== Gem nuclear organelle associated protein 5 (GEMIN5) in Chlorocebus sabaeus [A0A0D9REE8] ==

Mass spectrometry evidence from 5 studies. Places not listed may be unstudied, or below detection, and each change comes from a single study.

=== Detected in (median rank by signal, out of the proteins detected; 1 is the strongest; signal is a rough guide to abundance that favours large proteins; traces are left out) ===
- Vero E6 cells: #820 of 5100 (2 studies, 220 to 1400)
- Vero E6 cells (Chlorocebus sabaeus with Severe acute respiratory syndrome coronavirus 2): #890 of 4300 (4 studies, 200 to 2600)
- COS-7 cells: #1400 of 7900 (1 study)